## Sulf1 Extracellular sulfatase Sulf-1 in Rattus norvegicus

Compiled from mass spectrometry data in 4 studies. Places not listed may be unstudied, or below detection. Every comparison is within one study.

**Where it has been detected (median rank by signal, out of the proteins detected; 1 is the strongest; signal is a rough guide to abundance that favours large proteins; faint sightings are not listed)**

- bone marrow mesenchymal stromal cells | no. 3300 of 7300 (1 study)
- heart primordium | no. 4800 of 7200 (1 study)

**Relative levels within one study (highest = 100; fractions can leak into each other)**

- microvascular fragment spheroids 100, angiotumoroids 11

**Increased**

- angiotumoroid (tumor cells plus microvascular fragments) vs tumor cell spheroid — angiotumoroids of primary rat breast tumor cells co-cultured with adipose-derived microvascular fragments in low-attachment culture vs spheroids of primary rat breast tumor cells grown in low-attachment culture — quantified only in Angiotumoroid (n=4)

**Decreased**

- angiotumoroid (tumor cells plus microvascular fragments) vs microvascular fragment spheroid — angiotumoroids of primary rat breast tumor cells co-cultured with adipose-derived microvascular fragments in low-attachment culture vs spheroids of rat adipose-derived microvascular fragments grown in low-attachment culture — 5.3-fold (n=4)

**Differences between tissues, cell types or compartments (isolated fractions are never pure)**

- defect callus with scaffold vs contralateral bone, non-diabetic rats, 21 days — femoral bone tissue of rats — 2.3-fold lower (n=4)